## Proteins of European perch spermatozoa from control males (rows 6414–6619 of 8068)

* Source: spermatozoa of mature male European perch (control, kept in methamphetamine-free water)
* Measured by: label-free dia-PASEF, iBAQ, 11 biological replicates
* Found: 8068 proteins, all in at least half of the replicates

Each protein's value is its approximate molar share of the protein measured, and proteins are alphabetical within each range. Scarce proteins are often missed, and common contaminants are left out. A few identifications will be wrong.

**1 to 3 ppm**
EPR50_G00002410 (AAA+ ATPase domain-containing protein) [A0A484DN17]; EPR50_G00003170 (Survival of motor neuron-related-splicing factor 30) [A0A484DP43]; EPR50_G00004720 (Disintegrin and metalloproteinase domain-containing protein 10) [A0A484DPP3]; EPR50_G00004820 (Testis expressed 9) [A0A484DNY8]; EPR50_G00005500 (DEP domain-containing protein 7) [A0A484DPG4]; EPR50_G00010140 (Translation initiation factor IF-2, mitochondrial) [A0A484DKQ0]; EPR50_G00011720 (Voltage-dependent P/Q-type calcium channel subunit alpha-1A) [A0A484DML1]; EPR50_G00016830 (DNA polymerase theta) [A0A484DN47]; EPR50_G00017100 (AIG1-type G domain-containing protein) [A0A484DL49]; EPR50_G00018430 (Sperm-associated antigen 5) [A0A484DMC1]; EPR50_G00021400 (Microtubule-associated tumor suppressor 1 homolog) [A0A484DQ99]; EPR50_G00021530 ([Histone H3]-dimethyl-L-lysine(36) demethylase) [A0A484DMD3]; EPR50_G00028750 (Period circadian protein homolog 2) [A0A484DIV0]; EPR50_G00029870 (SAP domain-containing protein) [A0A484DKU2]; EPR50_G00031540 (Latent transforming growth factor beta binding protein 4) [A0A484DLU5]; EPR50_G00034340 ([Histone H3]-dimethyl-L-lysine(36) demethylase) [A0A484DFM3]; EPR50_G00034840 (Protein-tyrosine-phosphatase) [A0A484DDB8]; EPR50_G00038870 (Interactor of HORMAD1 protein 1) [A0A484DEK2]; EPR50_G00040130 (urocanate hydratase) [A0A484DG71]; EPR50_G00046090 (Golgin A3) [A0A484DB19]; EPR50_G00049550 (Versican core protein) [A0A484DC13]; EPR50_G00053910 (CKK domain-containing protein) [A0A484DE13]; EPR50_G00054550 (Global transcription activator SNF2L2) [A0A484DDG8]; EPR50_G00058810 (XPG N-terminal domain-containing protein) [A0A484D6Y3]; EPR50_G00059210 (Methyltransferase domain-containing protein) [A0A484D9P0]; EPR50_G00062530 (ETS domain-containing protein) [A0A484DAL3]; EPR50_G00063950 (KH homology domain-containing protein 4) [A0A484D8R4]; EPR50_G00064440 (Pre-B-cell leukemia homeobox interacting protein 1b) [A0A484D8G5]; EPR50_G00065030 (Inversin) [A0A484DBA4].
EPR50_G00066240 (Nephrin) [A0A484DA28]; EPR50_G00066730 (TFIIS N-terminal domain-containing protein) [A0A484D9A2]; EPR50_G00071000 (Protein kinase domain-containing protein) [A0A484DB08]; EPR50_G00075080 (Dedicator of cytokinesis protein 3) [A0A484D565]; EPR50_G00080720 (Syntaphilin b) [A0A484D681]; EPR50_G00085150 (C2H2-type domain-containing protein) [A0A484D3S2]; EPR50_G00085780 (PHD and RING finger domain-containing protein 1) [A0A484D270]; EPR50_G00085840 (Inactive serine protease PAMR1) [A0A484D2B0]; EPR50_G00089600 (Photolyase/cryptochrome alpha/beta domain-containing protein) [A0A484D381]; EPR50_G00093040 (Uncharacterized protein) [A0A484D468]; EPR50_G00094780 (CARMIL C-terminal domain-containing protein) [A0A484CYX1]; EPR50_G00096210 (BTB domain-containing protein) [A0A484CZ62]; EPR50_G00101620 (Uncharacterized protein) [A0A484D0X5]; EPR50_G00105590 (Cohesin subunit SA) [A0A484CWS4]; EPR50_G00105740 (Phospholipid-transporting ATPase) [A0A484CWV9]; EPR50_G00107030 (Transforming growth factor beta) [A0A484CX60]; EPR50_G00110560 (F-box domain-containing protein) [A0A484CY24]; EPR50_G00112340 (Teneurin transmembrane protein 1) [A0A484CYB8]; EPR50_G00118730 (Plakophilin 4) [A0A484CVQ1]; EPR50_G00134590 (Uncharacterized protein) [A0A484CKV3]; EPR50_G00138220 (phosphoinositide 5-phosphatase) [A0A484CSM7]; EPR50_G00138480 (StAR-related lipid transfer protein 13-like) [A0A484CSY1]; EPR50_G00138530 (Protein furry homolog) [A0A484CN59]; EPR50_G00139290 (Actin filament-associated protein 1-like 1) [A0A484CT77]; EPR50_G00140540 (Transmembrane protein 132E) [A0A484CNQ2]; EPR50_G00141310 (Myb-binding protein 1A) [A0A484CTB2]; EPR50_G00143810 (Tetratricopeptide repeat protein 1) [A0A484CN20]; EPR50_G00144070 (RFX-type winged-helix domain-containing protein) [A0A484CJ85]; EPR50_G00149430 (TOG domain-containing protein) [A0A484CL08].
EPR50_G00154850 (BAH domain-containing protein) [A0A484CL31]; EPR50_G00155560 (FAM83 N-terminal domain-containing protein) [A0A484CG65]; EPR50_G00157220 (DUF4485 domain-containing protein) [A0A484CLW3]; EPR50_G00162150 (Myosin-11) [A0A484CIW0]; EPR50_G00163440 (Alpha-1 type I collagen) [A0A484CIB2]; EPR50_G00164670 (IF rod domain-containing protein) [A0A484CQQ4]; EPR50_G00170140 (AF4/FMR2 C-terminal homology domain-containing protein) [A0A484CF12]; EPR50_G00174650 (Uncharacterized protein) [A0A484CG12]; EPR50_G00181360 (EH domain-binding protein 1) [A0A484CI82]; EPR50_G00181570 (DNA helicase MCM8) [A0A6A5DZA1]; EPR50_G00182970 (HELP domain-containing protein) [A0A484CE62]; EPR50_G00183400 (ribonuclease H) [A0A484C7V8]; EPR50_G00185950 (Bromo domain-containing protein) [A0A484C8A8]; EPR50_G00186840 (Atypical kinase COQ8A, mitochondrial) [A0A484C8G9]; EPR50_G00187010 (SOGA coiled-coil domain-containing protein) [A0A484CGV3]; EPR50_G00190320 (Scavenger receptor class A member 3) [A0A484CF80]; EPR50_G00194500 (SH3 domain-containing protein) [A0A484C6Z9]; EPR50_G00200800 (ARID domain-containing protein) [A0A484C9U9]; EPR50_G00200940 (Uncharacterized protein) [A0A484C3G9]; EPR50_G00201550 (Disheveled-associated activator of morphogenesis 1) [A0A484C4Q9]; EPR50_G00205300 (TLDc domain-containing protein) [A0A484C4G1]; EPR50_G00208230 (Zinc finger FYVE domain-containing protein 26) [A0A484CBT9]; EPR50_G00208680 (ALMS motif domain-containing protein) [A0A484C5D1]; EPR50_G00213900 (Phosphodiesterase) [A0A484C277]; EPR50_G00214560 (Uncharacterized protein) [A0A484C2X8]; EPR50_G00216170 (SMP-LTD domain-containing protein) [A0A484C3R0]; EPR50_G00222430 (Kinesin-like protein) [A0A484C091]; EPR50_G00224210 (Myb-related protein A) [A0A484C0J9]; EPR50_G00224570 (Brother of CDO) [A0A484C0P8].
EPR50_G00228460 (protein-serine/threonine phosphatase) [A0A484BZI0]; EPR50_G00228500 (Low-density lipoprotein receptor-related protein) [A0A484BYX9]; EPR50_G00231910 (Coiled-coil domain-containing protein 146) [A0A484BZE5]; EPR50_G00243720 (BCL-6 corepressor non-ankyrin-repeat domain-containing protein) [A0A484BXS6]; PFLUV_G00004580 (F-box domain-containing protein) [A0A6A5FLU1]; PFLUV_G00007700 (ubiquitinyl hydrolase 1) [A0A6A5EYQ3]; PFLUV_G00009150 (Sister chromatid cohesion protein PDS5 homolog A) [A0A6A5EZ30]; PFLUV_G00009990 (USP domain-containing protein) [A0A6A5FMT1]; PFLUV_G00010860 (SWI/SNF-related matrix-associated actin-dependent regulator of chromatin subfamily A member 5) [A0A6A5FS42]; PFLUV_G00011060 (BEACH domain-containing protein) [A0A6A5FRV2]; PFLUV_G00012100 (ABC-type glutathione-S-conjugate transporter) [A0A6A5FSJ9]; PFLUV_G00013860 (Microtubule-associated tumor suppressor 1 homolog) [A0A6A5FT08]; PFLUV_G00014210 (Palmitoyltransferase) [A0A6A5FSL0]; PFLUV_G00014350 (E3 ubiquitin-protein ligase) [A0A6A5FSM3]; PFLUV_G00017430 (PDZ domain-containing protein) [A0A6A5FR46]; PFLUV_G00020280 (Ubiquitin-like domain-containing protein) [A0A6A5FNL0]; PFLUV_G00020580 (Golgi integral membrane protein 4) [A0A6A5FPF9]; PFLUV_G00021370 (DH domain-containing protein) [A0A6A5FHI3]; PFLUV_G00021590 (Ig-like domain-containing protein) [A0A6A5FNR9]; PFLUV_G00021720 (Carboxypeptidase D) [A0A6A5FKG9]; PFLUV_G00025500 (Rho-GAP domain-containing protein) [A0A6A5FMT4]; PFLUV_G00028310 (Transmembrane channel-like protein) [A0A6A5FLD0]; PFLUV_G00032410 (Zinc finger homeobox protein 3) [A0A6A5FKC0]; PFLUV_G00033340 (Spondin-1) [A0A6A5FF83]; PFLUV_G00036770 (Lactase-like b) [A0A6A5FJ49]; PFLUV_G00036840 (ZP domain-containing protein) [A0A6A5FMT2]; PFLUV_G00039370 (CDK5 regulatory subunit-associated protein 1) [A0A6A5FNJ5]; PFLUV_G00039430 (Contactin 3b) [A0A6A5FEV8]; PFLUV_G00039440 (E3 ubiquitin-protein ligase PDZRN3) [A0A6A5FGX4].
PFLUV_G00041350 (Tankyrase 1-binding protein C-terminal domain-containing protein) [A0A6A5FLF5]; PFLUV_G00043000 (C2H2-type domain-containing protein) [A0A6A5FP15]; PFLUV_G00043020 (SKICH domain-containing protein) [A0A6A5FL33]; PFLUV_G00047960 (Myosin-binding protein H) [A0A6A5ERW6]; PFLUV_G00048340 (Eukaryotic translation initiation factor 4 gamma 3) [A0A6A5FGK0]; PFLUV_G00048910 (RRM domain-containing protein) [A0A6A5ES56]; PFLUV_G00052650 (Myelin transcription factor 1 domain-containing protein) [A0A6A5FG21]; PFLUV_G00060090 (FERM domain-containing protein) [A0A6A5EMS0]; PFLUV_G00062180 (Transglutaminase-like domain-containing protein) [A0A6A5F7C7]; PFLUV_G00063470 (Uncharacterized protein) [A0A6A5FIH7]; PFLUV_G00063840 (MBD domain-containing protein) [A0A6A5F7N6]; PFLUV_G00065520 (Dedicator of cytokinesis protein 5) [A0A6A5FCZ0]; PFLUV_G00067100 (Condensin complex subunit 2) [A0A6A5FBJ1]; PFLUV_G00067940 (peptidylprolyl isomerase) [A0A6A5F681]; PFLUV_G00068050 (G-protein coupled receptors family 2 profile 2 domain-containing protein) [A0A6A5EI23]; PFLUV_G00068700 (TELO2 interacting protein 2) [A0A6A5FJN3]; PFLUV_G00074950 (SH3 domain-containing protein) [A0A6A5F4D4]; PFLUV_G00083700 (Rap guanine nucleotide exchange factor 5) [A0A6A5F3H3]; PFLUV_G00084690 (Virilizer N-terminal domain-containing protein) [A0A6A5EF02]; PFLUV_G00084830 (ATP-binding cassette, sub-family B (MDR/TAP), member 4) [A0A6A5EF85]; PFLUV_G00090920 (B30.2/SPRY domain-containing protein) [A0A6A5EGX2]; PFLUV_G00095290 (Uncharacterized protein) [A0A6A5F066]; PFLUV_G00098940 (aromatase) [A0A6A5F134]; PFLUV_G00099680 (Transmembrane and coiled-coil domain family 3) [A0A6A5FBR0]; PFLUV_G00099710 (FAM194 C-terminal domain-containing protein) [A0A6A5EXJ6]; PFLUV_G00099850 (DH domain-containing protein) [A0A6A5F700]; PFLUV_G00100170 (Peptidase M12B domain-containing protein) [A0A6A5F1E3]; PFLUV_G00101820 (SLIT-ROBO Rho GTPase-activating protein 1) [A0A6A5EYG4]; PFLUV_G00102600 (HECT domain-containing protein) [A0A6A5FCD6].
PFLUV_G00103770 (Polypeptide N-acetylgalactosaminyltransferase) [A0A6A5EDJ5]; PFLUV_G00104840 (1-phosphatidylinositol 4,5-bisphosphate phosphodiesterase gamma) [A0A6A5EDU1]; PFLUV_G00105140 (A-kinase anchor protein 2 C-terminal domain-containing protein) [A0A6A5F2W4]; PFLUV_G00106970 (DEP domain-containing protein) [A0A6A5F829]; PFLUV_G00108770 (Angiopoietin-related protein 4) [A0A6A5F8Y3]; PFLUV_G00115260 (E3 ubiquitin-protein ligase SH3RF1) [A0A6A5F567]; PFLUV_G00116710 (Connector enhancer of kinase suppressor of ras 2-like) [A0A6A5E656]; PFLUV_G00124000 (CW-type domain-containing protein) [A0A6A5F0C1]; PFLUV_G00128790 (Fibronectin type-III domain-containing protein) [A0A6A5F457]; PFLUV_G00128840 (U2A/phosphoprotein 32 family A C-terminal domain-containing protein) [A0A6A5EXV3]; PFLUV_G00132890 (Vitellogenin domain-containing protein) [A0A6A5EZF6]; PFLUV_G00136270 (Kinesin-like protein KIF1A) [A0A6A5F5G6]; PFLUV_G00142030 (C2H2-type domain-containing protein) [A0A6A5EUL0]; PFLUV_G00146820 (Alpha-1,3-mannosyl-glycoprotein 4-beta-N-acetylglucosaminyltransferase A) [A0A6A5F5C8]; PFLUV_G00152010 (Sema domain-containing protein) [A0A6A5F2B8]; PFLUV_G00156240 (JmjC domain-containing protein) [A0A6A5ETC6]; PFLUV_G00159200 (TRASH domain-containing protein) [A0A6A5E0J2]; PFLUV_G00162710 (C2 NT-type domain-containing protein) [A0A6A5DXJ9]; PFLUV_G00167510 (Uncharacterized protein) [A0A6A5ENZ1]; PFLUV_G00167640 (TRIM8/14/16/25/29/45/65 coiled-coil region domain-containing protein) [A0A6A5EQW5]; PFLUV_G00172520 (protein kinase C) [A0A6A5EJK1]; PFLUV_G00180340 (RRM domain-containing protein) [A0A6A5DWX2]; PFLUV_G00183140 (Histone-arginine methyltransferase CARM1) [A0A6A5EVM1]; PFLUV_G00185510 (RED-like N-terminal domain-containing protein) [A0A6A5EG89]; PFLUV_G00186240 (DUF6729 domain-containing protein) [A0A6A5DUJ6]; PFLUV_G00190540 (Clustered mitochondria protein homolog) [A0A6A5E6T4]; PFLUV_G00191070 (3CxxC-type domain-containing protein) [A0A6A5DV14]; PFLUV_G00191340 (RING-type E3 ubiquitin transferase) [A0A6A5ER91]; PFLUV_G00196220 (Rho GTPase-activating protein 32) [A0A6A5DVL9].
PFLUV_G00197670 (Netrin receptor DCC) [A0A6A5DTA7]; PFLUV_G00199290 (TSC complex subunit 1b) [A0A6A5EG86]; PFLUV_G00199470 (Guanine nucleotide exchange factor VAV2) [A0A6A5EE45]; PFLUV_G00200320 (SH3 domain-containing protein) [A0A6A5E9G0]; PFLUV_G00203000 (Protein SDA1) [A0A6A5EP76]; PFLUV_G00203780 (Rap-GAP domain-containing protein) [A0A6A5DUD6]; PFLUV_G00214530 (ZP domain-containing protein) [A0A6A5EL52]; PFLUV_G00215780 (Kinesin-like protein) [A0A6A5E388]; PFLUV_G00219780 (Kinesin motor domain-containing protein) [A0A6A5EHA7]; PFLUV_G00224440 (Thrombospondin 2a) [A0A6A5E076]; PFLUV_G00225730 (FAM83 N-terminal domain-containing protein) [A0A6A5DS69]; PFLUV_G00226710 (Insulin-degrading enzyme) [A0A6A5DSA2]; PFLUV_G00231860 (USP domain-containing protein) [A0A6A5EFB7]; PFLUV_G00232190 (Potassium channel domain-containing protein) [A0A6A5DY22]; PFLUV_G00233090 (Disintegrin domain-containing protein) [A0A6A5EFH1]; PFLUV_G00233250 (SSD domain-containing protein) [A0A6A5E339]; PFLUV_G00234680 (Rho-GAP domain-containing protein) [A0A6A5ELV1]; PFLUV_G00234880 (DH domain-containing protein) [A0A6A5ELX0]; PFLUV_G00235740 (Macoilin) [A0A6A5EGA4]; PFLUV_G00236420 (CAP-Gly domain-containing protein) [A0A6A5EGG9]; PFLUV_G00240450 (RNA helicase) [A0A6A5DP82]; PFLUV_G00243450 (C2H2-type domain-containing protein) [A0A6A5ED56]; PFLUV_G00243660 (Receptor tyrosine-protein kinase erbB-2) [A0A6A5ECT6]; PFLUV_G00257150 (SMC hinge domain-containing protein) [A0A6A5EGU4]; PFLUV_G00258220 (TIR domain-containing protein) [A0A6A5DZI6]; PFLUV_G00258480 (Uncharacterized protein) [A0A6A5DZJ8]; PFLUV_G00258940 (Phospholipase) [A0A6A5EBB3]; PFLUV_G00265150 (Prickle-like protein 1) [A0A6A5E0H8]; PFLUV_G00265840 (Mitochondrial tRNA-specific 2-thiouridylase 1) [A0A6A5E350].
PFLUV_G00269830 (PDZ domain-containing protein) [A0A6A5ECQ6]; PFLUV_G00271190 (DNA annealing helicase and endonuclease ZRANB3) [A0A6A5ED14]; PFLUV_G00273830 (Receptor protein-tyrosine kinase) [A0A6A5E1P3].